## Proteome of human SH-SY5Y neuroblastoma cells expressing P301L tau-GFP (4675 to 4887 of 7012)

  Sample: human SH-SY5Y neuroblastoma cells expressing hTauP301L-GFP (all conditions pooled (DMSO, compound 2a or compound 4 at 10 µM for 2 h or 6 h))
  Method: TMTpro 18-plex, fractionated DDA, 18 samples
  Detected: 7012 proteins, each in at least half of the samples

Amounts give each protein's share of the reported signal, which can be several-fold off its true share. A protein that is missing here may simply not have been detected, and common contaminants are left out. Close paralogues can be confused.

SSBP3 (Single-stranded DNA-binding protein 3): 11 ppm; LRP1 (Prolow-density lipoprotein receptor-related protein 1): 11 ppm; MID1IP1 (Mid1-interacting protein 1): 11 ppm; CCNH (Cyclin-H): 11 ppm; PTCD1 (Pentatricopeptide repeat-containing protein 1, mitochondrial): 11 ppm; DDX59 (Probable ATP-dependent RNA helicase DDX59): 11 ppm; OPA3 (Optic atrophy 3 protein): 11 ppm; CNST (Consortin): 11 ppm; COMMD7 (COMM domain-containing protein 7): 11 ppm; TRAF6 (TNF receptor-associated factor 6): 11 ppm; TIMM10 (Mitochondrial import inner membrane translocase subunit Tim10): 11 ppm; EEIG2 (EEIG family member 2): 11 ppm; HIKESHI (Protein Hikeshi): 11 ppm; XPR1 (Solute carrier family 53 member 1): 11 ppm.
GMIP (GEM-interacting protein): 11 ppm; ATRN (Attractin): 11 ppm; RC3H1 (Roquin-1): 11 ppm; MAP7D2 (MAP7 domain-containing protein 2): 11 ppm; THAP12 (52 kDa repressor of the inhibitor of the protein kinase): 11 ppm; TWNK (Twinkle mtDNA helicase): 11 ppm; IQSEC1 (IQ motif and SEC7 domain-containing protein 1): 11 ppm; SLC19A1 (Reduced folate transporter): 11 ppm; DAG1 (Dystroglycan 1): 11 ppm; TAF4 (Transcription initiation factor TFIID subunit 4): 11 ppm; ATCAY (Caytaxin): 11 ppm; PSD (PH and SEC7 domain-containing protein 1): 11 ppm; ZMYND11 (Zinc finger MYND domain-containing protein 11): 11 ppm; HDAC8 (Histone deacetylase 8): 11 ppm.
MTERF3 (Transcription termination factor 3, mitochondrial): 11 ppm; CHCHD5 (Coiled-coil-helix-coiled-coil-helix domain-containing protein 5): 11 ppm; RASL11B (Ras-like protein family member 11B): 11 ppm; MIPEP (Mitochondrial intermediate peptidase): 11 ppm; TCF25 (Ribosome quality control complex subunit TCF25): 11 ppm; POLR2M (DNA-directed RNA polymerase II subunit GRINL1A): 11 ppm; METTL14 (N(6)-adenosine-methyltransferase non-catalytic subunit METTL14): 11 ppm; CDYL (Chromodomain Y-like protein): 11 ppm; JADE1 (Protein Jade-1): 11 ppm; RBMS3 (RNA-binding motif, single-stranded-interacting protein 3): 11 ppm; SETX (Probable helicase senataxin): 11 ppm; C2orf76 (UPF0538 protein C2orf76): 11 ppm; DPH6 (Diphthine--ammonia ligase): 10 ppm; POLE3 (DNA polymerase epsilon subunit 3): 10 ppm.
KAT8 (Histone acetyltransferase KAT8): 10 ppm; LONP2 (Lon protease homolog 2, peroxisomal): 10 ppm; CRAT (Carnitine O-acetyltransferase): 10 ppm; TRAPPC9 (Trafficking protein particle complex subunit 9): 10 ppm; CCS (Copper chaperone for superoxide dismutase): 10 ppm; POP5 (Ribonuclease P/MRP protein subunit POP5): 10 ppm; CASTOR2 (Cytosolic arginine sensor for mTORC1 subunit 2): 10 ppm; GPAT4 (Glycerol-3-phosphate acyltransferase 4): 10 ppm; TSEN2 (tRNA-splicing endonuclease subunit Sen2): 10 ppm; TSEN54 (tRNA-splicing endonuclease subunit Sen54): 10 ppm; STK38 (Serine/threonine-protein kinase 38): 10 ppm; FMN1 (Formin-1): 10 ppm; CACNA1A (Voltage-dependent P/Q-type calcium channel subunit alpha-1A): 10 ppm; ALG1 (Chitobiosyldiphosphodolichol beta-mannosyltransferase): 10 ppm.
GCA (Grancalcin): 10 ppm; ADGRB1 (Adhesion G protein-coupled receptor B1): 10 ppm; ELP5 (Elongator complex protein 5): 10 ppm; STXBP4 (Syntaxin-binding protein 4): 10 ppm; TSSC4 (U5 small nuclear ribonucleoprotein TSSC4): 10 ppm; TTK (Dual specificity protein kinase TTK): 10 ppm; IFRD2 (Interferon-related developmental regulator 2): 10 ppm; WDR13 (WD repeat-containing protein 13): 10 ppm; SUPT20H (Transcription factor SPT20 homolog): 10 ppm; KCTD3 (BTB/POZ domain-containing protein KCTD3): 10 ppm; ISOC2 (Isochorismatase domain-containing protein 2): 10 ppm; RAB22A (Ras-related protein Rab-22A): 10 ppm; NCKIPSD (NCK-interacting protein with SH3 domain): 10 ppm; TUT7 (Terminal uridylyltransferase 7): 10 ppm.
ACSS2 (Acetyl-coenzyme A synthetase, cytoplasmic): 10 ppm; ZFYVE16 (Zinc finger FYVE domain-containing protein 16): 10 ppm; SEMA6C (Semaphorin-6C): 10 ppm; UBP1 (Upstream-binding protein 1): 10 ppm; ZBTB11 (Zinc finger and BTB domain-containing protein 11): 10 ppm; NEDD4 (E3 ubiquitin-protein ligase NEDD4): 10 ppm; ABHD14B (Putative protein-lysine deacylase ABHD14B): 10 ppm; OSBPL5 (Oxysterol-binding protein-related protein 5): 10 ppm; XIRP2 (Xin actin-binding repeat-containing protein 2): 10 ppm; BORCS5 (BLOC-1-related complex subunit 5): 10 ppm; BCL7A (B-cell CLL/lymphoma 7 protein family member A): 10 ppm; MED27 (Mediator of RNA polymerase II transcription subunit 27): 10 ppm; CDCA5 (Sororin): 10 ppm; TBCEL (Tubulin-specific chaperone cofactor E-like protein): 10 ppm.
COMMD1 (COMM domain-containing protein 1): 10 ppm; FOXJ3 (Forkhead box protein J3): 10 ppm; TARBP2 (RISC-loading complex subunit TARBP2): 10 ppm; METTL9 (Protein-L-histidine N-pros-methyltransferase): 10 ppm; GSKIP (GSK3B-interacting protein): 10 ppm; ABCA3 (Phospholipid-transporting ATPase ABCA3): 10 ppm; CHRAC1 (Chromatin accessibility complex protein 1): 10 ppm; TTC39C (Tetratricopeptide repeat protein 39C): 10 ppm; KATNAL1 (Katanin p60 ATPase-containing subunit A-like 1): 10 ppm; TAF5 (Transcription initiation factor TFIID subunit 5): 10 ppm; TLK1 (Serine/threonine-protein kinase tousled-like 1): 10 ppm; SPRYD7 (SPRY domain-containing protein 7): 10 ppm; REEP4 (Receptor expression-enhancing protein 4): 10 ppm; TOR1B (Torsin-1B): 10 ppm.
TCEAL7 (Transcription elongation factor A protein-like 7): 10 ppm; MACO1 (Macoilin): 10 ppm; TPGS1 (Tubulin polyglutamylase complex subunit 1): 10 ppm; MFN2 (Mitofusin-2): 10 ppm; KIF1B (Kinesin-like protein KIF1B): 9.9 ppm; REXO2 (Oligoribonuclease, mitochondrial): 9.9 ppm; TXNL4B (Thioredoxin-like protein 4B): 9.9 ppm; CACUL1 (CDK2-associated and cullin domain-containing protein 1): 9.9 ppm; WDFY1 (WD repeat and FYVE domain-containing protein 1): 9.9 ppm; CDKAL1 (Threonylcarbamoyladenosine tRNA methylthiotransferase): 9.9 ppm; TRAPPC1 (Trafficking protein particle complex subunit 1): 9.9 ppm; CLN5 (Bis(monoacylglycero)phosphate synthase CLN5): 9.8 ppm; NECAP1 (Adaptin ear-binding coat-associated protein 1): 9.8 ppm; MSL3 (MSL complex subunit 3): 9.8 ppm.
PYCR3 (Pyrroline-5-carboxylate reductase 3): 9.8 ppm; SCAPER (S phase cyclin A-associated protein in the endoplasmic reticulum): 9.8 ppm; MFGE8 (Lactadherin): 9.8 ppm; POLR2K (DNA-directed RNA polymerases I, II, and III subunit RPABC4): 9.8 ppm; ANAPC16 (Anaphase-promoting complex subunit 16): 9.8 ppm; TRIM65 (E3 ubiquitin-protein ligase TRIM65): 9.8 ppm; PPP2R2D (Serine/threonine-protein phosphatase 2A 55 kDa regulatory subunit B delta isoform): 9.8 ppm; EP300 (Histone acetyltransferase p300): 9.8 ppm; NUDT19 (Acyl-coenzyme A diphosphatase NUDT19): 9.8 ppm; EHHADH (Peroxisomal bifunctional enzyme): 9.7 ppm; CDC26 (Anaphase-promoting complex subunit CDC26): 9.7 ppm; ITSN2 (Intersectin-2): 9.7 ppm; NSMCE1 (Non-structural maintenance of chromosomes element 1 homolog): 9.7 ppm; ARK2N (Protein ARK2N): 9.7 ppm.
CISD3 (CDGSH iron-sulfur domain-containing protein 3, mitochondrial): 9.7 ppm; ZNF532 (Zinc finger protein 532): 9.7 ppm; ZFHX3 (Zinc finger homeobox protein 3): 9.7 ppm; MBD2 (Methyl-CpG-binding domain protein 2): 9.7 ppm; CRCP (DNA-directed RNA polymerase III subunit RPC9): 9.7 ppm; JAGN1 (Protein jagunal homolog 1): 9.7 ppm; UBAC2 (Ubiquitin-associated domain-containing protein 2): 9.6 ppm; BICD1 (Protein bicaudal D homolog 1): 9.6 ppm; NOA1 (Nitric oxide-associated protein 1): 9.6 ppm; SH3BP4 (SH3 domain-binding protein 4): 9.6 ppm; IFT25 (Intraflagellar transport protein 25 homolog): 9.6 ppm; ZFP64 (Zinc finger protein 64): 9.6 ppm; CPPED1 (Serine/threonine-protein phosphatase CPPED1): 9.6 ppm; DEGS1 (Sphingolipid delta(4)-desaturase DES1): 9.6 ppm.
FUCA2 (Plasma alpha-L-fucosidase): 9.6 ppm; NEFH (Neurofilament heavy polypeptide): 9.6 ppm; HOOK1 (Protein Hook homolog 1): 9.5 ppm; PSMG3 (Proteasome assembly chaperone 3): 9.5 ppm; DSP (Desmoplakin): 9.5 ppm; SNAP91 (Clathrin coat assembly protein AP180): 9.5 ppm; ITM2C (Integral membrane protein 2C): 9.5 ppm; RB1CC1 (RB1-inducible coiled-coil protein 1): 9.5 ppm; POLR3E (DNA-directed RNA polymerase III subunit RPC5): 9.5 ppm; FEV (Protein FEV): 9.5 ppm; TIMM21 (Mitochondrial import inner membrane translocase subunit Tim21): 9.5 ppm; ACP2 (Lysosomal acid phosphatase): 9.5 ppm; MCM10 (Protein MCM10 homolog): 9.5 ppm; NRBF2 (Nuclear receptor-binding factor 2): 9.5 ppm.
ADAT1 (tRNA-specific adenosine deaminase 1): 9.5 ppm; DNAJA3 (DnaJ homolog subfamily A member 3, mitochondrial): 9.5 ppm; TMEM245 (Transmembrane protein 245): 9.4 ppm; RFT1 (Man(5)GlcNAc(2)-PP-dolichol translocation protein RFT1): 9.4 ppm; DOCK11 (Dedicator of cytokinesis protein 11): 9.4 ppm; GTF2H4 (General transcription factor IIH subunit 4): 9.4 ppm; RUFY2 (RUN and FYVE domain-containing protein 2): 9.4 ppm; GREB1 (Protein GREB1): 9.4 ppm; NKIRAS2 (NF-kappa-B inhibitor-interacting Ras-like protein 2): 9.4 ppm; PLEKHO2 (Pleckstrin homology domain-containing family O member 2): 9.4 ppm; GRK6 (G protein-coupled receptor kinase 6): 9.4 ppm; STX6 (Syntaxin-6): 9.4 ppm; EIF4EBP2 (Eukaryotic translation initiation factor 4E-binding protein 2): 9.4 ppm; TMEM106B (Transmembrane protein 106B): 9.3 ppm.
ANTXR1 (Anthrax toxin receptor 1): 9.3 ppm; NFATC2IP (NFATC2-interacting protein): 9.3 ppm; KYAT1 (Kynurenine--oxoglutarate transaminase 1): 9.3 ppm; Q6ZSR9 (Uncharacterized protein FLJ45252): 9.3 ppm; MED22 (Mediator of RNA polymerase II transcription subunit 22): 9.3 ppm; AGFG2 (Arf-GAP domain and FG repeat-containing protein 2): 9.3 ppm; MED28 (Mediator of RNA polymerase II transcription subunit 28): 9.3 ppm; MYT1 (Myelin transcription factor 1): 9.3 ppm; VPS13A (Intermembrane lipid transfer protein VPS13A): 9.3 ppm; PLGRKT (Plasminogen receptor (KT)): 9.3 ppm; USP34 (Ubiquitin carboxyl-terminal hydrolase 34): 9.3 ppm; DOK4 (Docking protein 4): 9.3 ppm; PYGO2 (Pygopus homolog 2): 9.3 ppm; R3HDM1 (R3H domain-containing protein 1): 9.3 ppm.
PTBP2 (Polypyrimidine tract-binding protein 2): 9.3 ppm; SMG9 (Nonsense-mediated mRNA decay factor SMG9): 9.3 ppm; MNT (Max-binding protein MNT): 9.3 ppm; NDUFB7 (NADH dehydrogenase [ubiquinone] 1 beta subcomplex subunit 7): 9.3 ppm; RICTOR (Rapamycin-insensitive companion of mTOR): 9.3 ppm; FAM111B (Serine protease FAM111B): 9.2 ppm; NEGR1 (Neuronal growth regulator 1): 9.2 ppm; MEAF6 (Chromatin modification-related protein MEAF6): 9.2 ppm; STBD1 (Starch-binding domain-containing protein 1): 9.2 ppm; MIOS (GATOR2 complex protein MIOS): 9.2 ppm; GNB1L (Guanine nucleotide-binding protein subunit beta-like protein 1): 9.2 ppm; FAM120B (Constitutive coactivator of peroxisome proliferator-activated receptor gamma): 9.2 ppm; TAMM41 (Phosphatidate cytidylyltransferase, mitochondrial): 9.2 ppm; RASAL2 (Ras GTPase-activating protein nGAP): 9.2 ppm.
CHST14 (Carbohydrate sulfotransferase 14): 9.2 ppm; MTMR4 (Phosphatidylinositol-3,5-bisphosphate 3-phosphatase MTMR4): 9.2 ppm; UCKL1 (Uridine-cytidine kinase-like 1): 9.1 ppm; DENND4A (C-myc promoter-binding protein): 9.1 ppm; DCAF16 (DDB1- and CUL4-associated factor 16): 9.1 ppm; FBLL1 (RNA 2'-O-methyltransferase FBLL1): 9.1 ppm; ACYP2 (Acylphosphatase-2): 9.1 ppm; UXT (Protein UXT): 9.1 ppm; SMCR8 (Guanine nucleotide exchange protein SMCR8): 9.1 ppm; RGPD3 (RanBP2-like and GRIP domain-containing protein 3): 9.1 ppm; BRPF1 (Peregrin): 9 ppm; DHRS13 (Dehydrogenase/reductase SDR family member 13): 9 ppm; PDCD7 (Programmed cell death protein 7): 9 ppm; OGDHL (2-oxoglutarate dehydrogenase-like, mitochondrial): 9 ppm.
TRUB2 (Pseudouridylate synthase TRUB2, mitochondrial): 9 ppm; ZFHX4 (Zinc finger homeobox protein 4): 9 ppm; EEF1AKMT4/EEF1AKMT4-ECE2 (EEF1A lysine methyltransferase 4): 9 ppm.